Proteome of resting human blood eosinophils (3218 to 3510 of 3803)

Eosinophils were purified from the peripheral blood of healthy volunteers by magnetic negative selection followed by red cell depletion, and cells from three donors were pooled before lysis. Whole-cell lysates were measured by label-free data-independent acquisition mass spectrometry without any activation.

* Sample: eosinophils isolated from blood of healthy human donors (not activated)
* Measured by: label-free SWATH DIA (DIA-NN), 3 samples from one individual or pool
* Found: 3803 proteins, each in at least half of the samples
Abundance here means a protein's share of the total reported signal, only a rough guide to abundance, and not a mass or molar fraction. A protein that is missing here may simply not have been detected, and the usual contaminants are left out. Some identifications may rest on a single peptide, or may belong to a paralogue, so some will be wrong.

gene name,description,abundance (ppm),seen in
DYNC1LI2,Cytoplasmic dynein 1 light intermediate chain 2,7,3/3
GOLPH3L/GOLPH3,Golgi phosphoprotein 3-like,7,3/3
STAM2/STAM,Signal transducing adapter molecule 2,7,3/3
GTF2A2,Transcription initiation factor IIA subunit 2,7,3/3
CYTIP/SNX27,Cytohesin-interacting protein,7,2/3
GATAD2B,Transcriptional repressor p66-beta,7,3/3
SSU72,RNA polymerase II subunit A C-terminal domain phosphatase SSU72,7,3/3
PRRC2C,Protein PRRC2C,6.9,3/3
ABCC1,Multidrug resistance-associated protein 1,6.9,3/3
DIDO1,Death-inducer obliterator 1,6.9,3/3
GPKOW,G-patch domain and KOW motifs-containing protein,6.9,3/3
CERS2,Ceramide synthase 2,6.9,3/3
RBM24/RBM38,RNA-binding protein 24,6.9,2/3
RHOT1,Mitochondrial Rho GTPase 1,6.9,3/3
HDLBP,Vigilin,6.9,3/3
PMPCB,Mitochondrial-processing peptidase subunit beta,6.9,3/3
TMA16,Translation machinery-associated protein 16,6.9,3/3
LANCL2,LanC-like protein 2,6.9,3/3
WDR81,WD repeat-containing protein 81,6.9,3/3
VPS26C,Vacuolar protein sorting-associated protein 26C,6.9,3/3
ZNF638,Zinc finger protein 638,6.9,3/3
TMC6,Transmembrane channel-like protein 6,6.9,2/3
EIF4EBP2,Eukaryotic translation initiation factor 4E-binding protein 2,6.8,3/3
KIF13B,Kinesin-like protein KIF13B,6.8,3/3
METAP2,Methionine aminopeptidase 2,6.8,3/3
AVL9,Late secretory pathway protein AVL9 homolog,6.8,2/3
TGFBRAP1,Transforming growth factor-beta receptor-associated protein 1,6.8,3/3
BCL7A/BCL7C,B-cell CLL/lymphoma 7 protein family member A,6.8,2/3
TBC1D15,TBC1 domain family member 15,6.8,3/3
UHRF2,E3 ubiquitin-protein ligase UHRF2,6.8,3/3
FRYL,Protein furry homolog-like,6.8,3/3
ARID4A,AT-rich interactive domain-containing protein 4A,6.8,3/3
UNC45A,Protein unc-45 homolog A,6.8,3/3
VPS37C,Vacuolar protein sorting-associated protein 37C,6.8,3/3
EBP,"3-beta-hydroxysteroid-Delta(8),Delta(7)-isomerase",6.8,3/3
UBP1,Upstream-binding protein 1,6.7,3/3
PLA2G4A,Cytosolic phospholipase A2,6.7,2/3
PEA15,Astrocytic phosphoprotein PEA-15,6.7,3/3
SLC4A1AP,Kanadaptin,6.7,2/3
CHAMP1,Chromosome alignment-maintaining phosphoprotein 1,6.7,3/3
CIAO2B,Cytosolic iron-sulfur assembly component 2B,6.7,3/3
KPNA6,Importin subunit alpha-7,6.7,3/3
NELFA,Negative elongation factor A,6.7,3/3
SEC24D,Protein transport protein Sec24D,6.7,3/3
CSTF1,Cleavage stimulation factor subunit 1,6.6,2/3
RETREG3,Reticulophagy regulator 3,6.6,3/3
PRRC1,Protein PRRC1,6.6,3/3
ABCF3,ATP-binding cassette sub-family F member 3,6.6,3/3
CRACR2A,EF-hand calcium-binding domain-containing protein 4B,6.6,3/3
PDE4A/PDE4D,"3',5'-cyclic-AMP phosphodiesterase 4A",6.6,3/3
XPO4,Exportin-4,6.6,3/3
RALBP1,RalA-binding protein 1,6.6,3/3
SPTLC1,Serine palmitoyltransferase 1,6.6,3/3
WASHC2C,WASH complex subunit 2C,6.6,3/3
PANK4,4'-phosphopantetheine phosphatase,6.5,2/3
TMBIM6,Bax inhibitor 1,6.5,3/3
SRPK1,SRSF protein kinase 1,6.5,3/3
NPEPL1,Probable aminopeptidase NPEPL1,6.5,3/3
BCCIP,BRCA2 and CDKN1A-interacting protein,6.5,3/3
SEL1L,Protein sel-1 homolog 1,6.5,3/3
GEMIN5,Gem-associated protein 5,6.5,2/3
SF3B5,Splicing factor 3B subunit 5,6.5,3/3
ERI3,ERI1 exoribonuclease 3,6.5,2/3
BAG5,BAG family molecular chaperone regulator 5,6.5,3/3
NDUFS5,NADH dehydrogenase [ubiquinone] iron-sulfur protein 5,6.5,3/3
PIK3C3,Phosphatidylinositol 3-kinase catalytic subunit type 3,6.5,3/3
GOLGA2,Golgin subfamily A member 2,6.5,3/3
GNG10,Guanine nucleotide-binding protein G(I)/G(S)/G(O) subunit gamma-10,6.5,3/3
TACC1,Transforming acidic coiled-coil-containing protein 1,6.5,3/3
NBAS,NBAS subunit of NRZ tethering complex,6.4,3/3
ADO,2-aminoethanethiol dioxygenase,6.4,3/3
LSM14A,Protein LSM14 homolog A,6.4,2/3
SDR39U1,Epimerase family protein SDR39U1,6.4,2/3
CASP4,Caspase-4,6.4,3/3
USP3,Ubiquitin carboxyl-terminal hydrolase 3,6.4,3/3
AHCTF1,Protein ELYS,6.4,3/3
BLOC1S3,Biogenesis of lysosome-related organelles complex 1 subunit 3,6.4,3/3
TUBGCP3,Gamma-tubulin complex component 3,6.4,3/3
GRK3,G protein-coupled receptor kinase 3,6.4,2/3
RBPJ,Recombining binding protein suppressor of hairless,6.4,3/3
GNPDA2,Glucosamine-6-phosphate deaminase 2,6.4,3/3
ABCE1,ATP-binding cassette sub-family E member 1,6.4,3/3
MVD,Diphosphomevalonate decarboxylase,6.4,3/3
POLR2G,DNA-directed RNA polymerase II subunit RPB7,6.3,3/3
RNF114,E3 ubiquitin-protein ligase RNF114,6.3,3/3
SRA1,Steroid receptor RNA activator 1,6.3,3/3
METTL14,N(6)-adenosine-methyltransferase non-catalytic subunit METTL14,6.3,3/3
NUDCD3,NudC domain-containing protein 3,6.3,3/3
FAM50A,Protein FAM50A,6.3,2/3
PGAM5,"Serine/threonine-protein phosphatase PGAM5, mitochondrial",6.3,2/3
RBM7,RNA-binding protein 7,6.3,2/3
SPRYD4,SPRY domain-containing protein 4,6.3,3/3
NCEH1,Neutral cholesterol ester hydrolase 1,6.3,3/3
SSNA1,Microtubule nucleation factor SSNA1,6.2,3/3
MACF1,"Microtubule-actin cross-linking factor 1, isoforms 1/2/3/4/5",6.2,3/3
KIAA0513,Uncharacterized protein KIAA0513,6.2,3/3
CEP170,Centrosomal protein of 170 kDa,6.2,3/3
NUDT1,Oxidized purine nucleoside triphosphate hydrolase,6.2,3/3
TRRAP,Transformation/transcription domain-associated protein,6.2,3/3
GMEB1,Glucocorticoid modulatory element-binding protein 1,6.2,2/3
CASP10,Caspase-10,6.2,2/3
DPEP2,Dipeptidase 2,6.2,3/3
AGTPBP1,Cytosolic carboxypeptidase 1,6.2,3/3
TMEM123,Porimin,6.2,3/3
RING1/RNF2,E3 ubiquitin-protein ligase RING1,6.2,3/3
PRMT5,Protein arginine N-methyltransferase 5,6.2,3/3
RDH14,Retinol dehydrogenase 14,6.2,3/3
SPAG7,Sperm-associated antigen 7,6.2,2/3
MRTO4,mRNA turnover protein 4 homolog,6.2,2/3
DGLUCY,"D-glutamate cyclase, mitochondrial",6.1,2/3
PALM2AKAP2,PALM2-AKAP2 fusion protein,6.1,3/3
SCLY,Selenocysteine lyase,6.1,3/3
MICOS10,MICOS complex subunit MIC10,6.1,2/3
TMEM214,Transmembrane protein 214,6.1,2/3
UBR7,Putative E3 ubiquitin-protein ligase UBR7,6.1,2/3
PGPEP1,Pyroglutamyl-peptidase 1,6.1,3/3
ZPR1,Zinc finger protein ZPR1,6,3/3
WTAP,Pre-mRNA-splicing regulator WTAP,6,3/3
THOC5,THO complex subunit 5,6,2/3
PUS1,Pseudouridylate synthase 1 homolog,6,3/3
C17orf75,Protein Njmu-R1,6,3/3
MAD1L1,Mitotic spindle assembly checkpoint protein MAD1,6,3/3
ERLEC1,Endoplasmic reticulum lectin 1,6,2/3
NUP43,Nucleoporin Nup43,6,3/3
ASPSCR1,Tether containing UBX domain for GLUT4,6,3/3
MZT2B,Mitotic-spindle organizing protein 2B,5.9,2/3
MTOR,Serine/threonine-protein kinase mTOR,5.9,3/3
PITRM1,"Presequence protease, mitochondrial",5.9,3/3
EEA1,Early endosome antigen 1,5.9,3/3
SPAG9,C-Jun-amino-terminal kinase-interacting protein 4,5.9,3/3
INTS1,Integrator complex subunit 1,5.9,2/3
CARD9,Caspase recruitment domain-containing protein 9,5.9,3/3
NMNAT1,Nicotinamide/nicotinic acid mononucleotide adenylyltransferase 1,5.9,3/3
VKORC1L1,Vitamin K epoxide reductase complex subunit 1-like protein 1,5.9,2/3
AAMDC,Mth938 domain-containing protein,5.9,3/3
ANTXR2,Anthrax toxin receptor 2,5.8,3/3
THOC7,THO complex subunit 7,5.8,2/3
STAT2,Signal transducer and activator of transcription 2,5.8,3/3
INTS5,Integrator complex subunit 5,5.8,3/3
RNASEH2B,Ribonuclease H2 subunit B,5.8,3/3
TBC1D2B,TBC1 domain family member 2B,5.8,3/3
CHEK2,Serine/threonine-protein kinase Chk2,5.8,3/3
ZW10,Centromere/kinetochore protein zw10 homolog,5.8,3/3
SCAMP4,Secretory carrier-associated membrane protein 4,5.8,2/3
VTI1A,Vesicle transport through interaction with t-SNAREs homolog 1A,5.8,3/3
Q6ZSR9,Uncharacterized protein FLJ45252,5.8,3/3
SCYL1,N-terminal kinase-like protein,5.7,3/3
FPGT,Fucose-1-phosphate guanylyltransferase,5.7,3/3
SIRT5,"NAD-dependent protein deacylase sirtuin-5, mitochondrial",5.7,3/3
DMAC2L,"ATP synthase subunit s, mitochondrial",5.7,3/3
YIPF5,Protein YIPF5,5.7,3/3
WAC,WW domain-containing adapter protein with coiled-coil,5.7,3/3
PTGES2,Prostaglandin E synthase 2,5.7,2/3
HEATR5B,HEAT repeat-containing protein 5B,5.7,3/3
POGLUT1,Protein O-glucosyltransferase 1,5.7,2/3
ABCD3,ATP-binding cassette sub-family D member 3,5.7,3/3
PGM2L1,"Glucose 1,6-bisphosphate synthase",5.7,3/3
RXRA,Retinoic acid receptor RXR-alpha,5.7,3/3
ITM2B,Integral membrane protein 2B,5.7,3/3
ADGB,Androglobin,5.7,2/3
ACOX1,Peroxisomal acyl-coenzyme A oxidase 1,5.7,3/3
LDAH,Lipid droplet-associated hydrolase,5.6,2/3
ARID1A,AT-rich interactive domain-containing protein 1A,5.6,3/3
RPL37A,Large ribosomal subunit protein eL43,5.6,3/3
MCCC2,"Methylcrotonoyl-CoA carboxylase beta chain, mitochondrial",5.6,2/3
SVIP,Small VCP/p97-interacting protein,5.6,3/3
NCOA4,Nuclear receptor coactivator 4,5.6,2/3
PRKACB,cAMP-dependent protein kinase catalytic subunit beta,5.6,3/3
CNOT2,CCR4-NOT transcription complex subunit 2,5.6,3/3
LMAN2L,VIP36-like protein,5.6,3/3
MRPS9,Small ribosomal subunit protein uS9m,5.6,2/3
TGFBR1,TGF-beta receptor type-1,5.6,3/3
COG4,Conserved oligomeric Golgi complex subunit 4,5.6,3/3
STK39,STE20/SPS1-related proline-alanine-rich protein kinase,5.5,3/3
FHIT,Bis(5'-adenosyl)-triphosphatase,5.5,3/3
TBCD,Tubulin-specific chaperone D,5.5,3/3
ABCB10,"ATP-binding cassette sub-family B member 10, mitochondrial",5.5,3/3
RBM27,RNA-binding protein 27,5.5,3/3
LGALS12,Galectin-12,5.5,3/3
SGPL1,Sphingosine-1-phosphate lyase 1,5.5,3/3
SLC15A4,Solute carrier family 15 member 4,5.5,3/3
STRBP,Spermatid perinuclear RNA-binding protein,5.5,2/3
CRYZL1,Quinone oxidoreductase-like protein 1,5.4,2/3
KCMF1,E3 ubiquitin-protein ligase KCMF1,5.4,3/3
UBE2O,(E3-independent) E2 ubiquitin-conjugating enzyme,5.4,3/3
NAT1,Arylamine N-acetyltransferase 1,5.4,2/3
TRAPPC2L,Trafficking protein particle complex subunit 2-like protein,5.4,3/3
PITPNC1,Cytoplasmic phosphatidylinositol transfer protein 1,5.4,2/3
PROS1,Vitamin K-dependent protein S,5.4,2/3
TFCP2/UBP1,Alpha-globin transcription factor CP2,5.4,2/3
ELOVL1,Very long chain fatty acid elongase 1,5.4,3/3
HSPA14,Heat shock 70 kDa protein 14,5.4,2/3
CCDC6,Coiled-coil domain-containing protein 6,5.4,3/3
ZNF326,DBIRD complex subunit ZNF326,5.4,3/3
MAP7D1,MAP7 domain-containing protein 1,5.4,2/3
TSR2,Pre-rRNA-processing protein TSR2 homolog,5.4,3/3
COX17,Cytochrome c oxidase copper chaperone,5.4,3/3
TRMT10C,tRNA methyltransferase 10 homolog C,5.4,3/3
ALG2,"Alpha-1,3/1,6-mannosyltransferase ALG2",5.3,3/3
ABCD1,ATP-binding cassette sub-family D member 1,5.3,3/3
BLOC1S4,Biogenesis of lysosome-related organelles complex 1 subunit 4,5.3,2/3
EIF2B3,Translation initiation factor eIF2B subunit gamma,5.3,3/3
CRYL1,Lambda-crystallin homolog,5.3,3/3
DDX18,ATP-dependent RNA helicase DDX18,5.3,2/3
REXO2,"Oligoribonuclease, mitochondrial",5.3,3/3
RSRC2,Arginine/serine-rich coiled-coil protein 2,5.3,3/3
HSH2D,Hematopoietic SH2 domain-containing protein,5.2,3/3
HYPK,Huntingtin-interacting protein K,5.2,3/3
CEP43,Centrosomal protein 43,5.2,3/3
GTF3C2,General transcription factor 3C polypeptide 2,5.2,3/3
DNAJB6/DNAJB2,DnaJ homolog subfamily B member 6,5.2,2/3
VPS37A,Vacuolar protein sorting-associated protein 37A,5.2,2/3
ZDHHC20,Palmitoyltransferase ZDHHC20,5.2,3/3
RTN2,Reticulon-2,5.2,3/3
UBE2R2,Ubiquitin-conjugating enzyme E2 R2,5.2,2/3
ZFP91,E3 ubiquitin-protein ligase ZFP91,5.2,3/3
NCAPH,Condensin complex subunit 2,5.2,2/3
MARCKS,Myristoylated alanine-rich C-kinase substrate,5.2,2/3
MKI67,Proliferation marker protein Ki-67,5.2,3/3
MTMR6,"Phosphatidylinositol-3,5-bisphosphate 3-phosphatase MTMR6",5.2,2/3
NSUN5,28S rRNA (cytosine-C(5))-methyltransferase,5.1,3/3
NOLC1,Nucleolar and coiled-body phosphoprotein 1,5.1,2/3
F8A1,40-kDa huntingtin-associated protein,5.1,3/3
PPP1R14B,Protein phosphatase 1 regulatory subunit 14B,5.1,3/3
COA3,"Cytochrome c oxidase assembly factor 3 homolog, mitochondrial",5.1,3/3
ERAP2,Endoplasmic reticulum aminopeptidase 2,5.1,2/3
CNOT7,CCR4-NOT transcription complex subunit 7,5.1,3/3
CLASP2,CLIP-associating protein 2,5.1,3/3
PRKRA,Interferon-inducible double-stranded RNA-dependent protein kinase activator A,5.1,3/3
SLC25A13,"Electrogenic aspartate/glutamate antiporter SLC25A13, mitochondrial",5,3/3
BNIP1,Vesicle transport protein SEC20,5,2/3
UBE2F,NEDD8-conjugating enzyme UBE2F,5,2/3
EIF1AD,Probable RNA-binding protein EIF1AD,5,3/3
MSH6,DNA mismatch repair protein Msh6,5,3/3
CAVIN2,Caveolae-associated protein 2,5,2/3
HMG20A,High mobility group protein 20A,5,3/3
CYB561D2,Transmembrane reductase CYB561D2,5,2/3
YTHDC1,YTH domain-containing protein 1,4.9,2/3
CLPP,"ATP-dependent Clp protease proteolytic subunit, mitochondrial",4.9,2/3
ATP5MJ,"ATP synthase F(0) complex subunit j, mitochondrial",4.9,2/3
IDI1,Isopentenyl-diphosphate Delta-isomerase 1,4.9,3/3
PSME3IP1,PSME3-interacting protein,4.9,3/3
ETV6,Transcription factor ETV6,4.9,3/3
CLNS1A,Methylosome subunit pICln,4.9,2/3
BLOC1S5,Biogenesis of lysosome-related organelles complex 1 subunit 5,4.8,2/3
CHID1,Chitinase domain-containing protein 1,4.8,2/3
SMARCC1,SWI/SNF complex subunit SMARCC1,4.8,3/3
TMEM230,Transmembrane protein 230,4.8,2/3
OXSM,"3-oxoacyl-[acyl-carrier-protein] synthase, mitochondrial",4.8,2/3
MGAT2,"Alpha-1,6-mannosyl-glycoprotein 2-beta-N-acetylglucosaminyltransferase",4.8,2/3
ABHD12,Lysophosphatidylserine lipase ABHD12,4.8,2/3
NAXD,ATP-dependent (S)-NAD(P)H-hydrate dehydratase,4.8,3/3
GSK3A,Glycogen synthase kinase-3 alpha,4.8,3/3
LZTFL1,Leucine zipper transcription factor-like protein 1,4.8,2/3
STX6,Syntaxin-6,4.8,3/3
DHX8,ATP-dependent RNA helicase DHX8,4.8,3/3
TRAPPC2/TRAPPC2B,Trafficking protein particle complex subunit 2,4.8,2/3
HGH1,Protein HGH1 homolog,4.7,3/3
EED,Polycomb protein EED,4.7,3/3
FBXO6,F-box only protein 6,4.7,3/3
SMC2,Structural maintenance of chromosomes protein 2,4.7,3/3
YIPF4,Protein YIPF4,4.7,2/3
RMND5A,E3 ubiquitin-protein transferase RMND5A,4.7,2/3
TAF9B,Transcription initiation factor TFIID subunit 9B,4.7,3/3
PPWD1,Peptidylprolyl isomerase domain and WD repeat-containing protein 1,4.7,3/3
TFIP11,Tuftelin-interacting protein 11,4.7,3/3
EEF2K,Eukaryotic elongation factor 2 kinase,4.7,3/3
ARIH1,E3 ubiquitin-protein ligase ARIH1,4.6,3/3
GFM1,"Elongation factor G, mitochondrial",4.6,2/3
ATP8A1,Phospholipid-transporting ATPase IA,4.6,2/3
AKT2,RAC-beta serine/threonine-protein kinase,4.6,2/3
CHM,Rab proteins geranylgeranyltransferase component A 1,4.6,3/3
TMED3,Transmembrane emp24 domain-containing protein 3,4.6,3/3
SERPINB9,Serpin B9,4.6,3/3
PURB,Transcriptional regulator protein Pur-beta,4.6,3/3
NHLRC3,NHL repeat-containing protein 3,4.6,3/3
SLC30A7,Zinc transporter 7,4.5,3/3
CALD1,Caldesmon,4.5,2/3
DHX38,Pre-mRNA-splicing factor ATP-dependent RNA helicase PRP16,4.5,3/3
WDR77,Methylosome protein WDR77,4.5,2/3
PDP1,"[Pyruvate dehydrogenase [acetyl-transferring]]-phosphatase 1, mitochondrial",4.5,2/3
PAPOLA/PAPOLB,Poly(A) polymerase alpha,4.4,3/3
DNAH17,Dynein axonemal heavy chain 17,4.4,3/3
ATAD3B,ATPase family AAA domain-containing protein 3B,4.4,3/3
COG3,Conserved oligomeric Golgi complex subunit 3,4.4,2/3
OGT,UDP-N-acetylglucosamine--peptide N-acetylglucosaminyltransferase 110 kDa subunit,4.4,2/3
COMMD2,COMM domain-containing protein 2,4.4,3/3
PDPR,"Pyruvate dehydrogenase phosphatase regulatory subunit, mitochondrial",4.4,3/3
ABT1,Activator of basal transcription 1,4.4,2/3
TSR1,Pre-rRNA-processing protein TSR1 homolog,4.4,3/3
CTR9,RNA polymerase-associated protein CTR9 homolog,4.4,2/3
ITSN2,Intersectin-2,4.4,2/3
ANKRD27,Ankyrin repeat domain-containing protein 27,4.4,3/3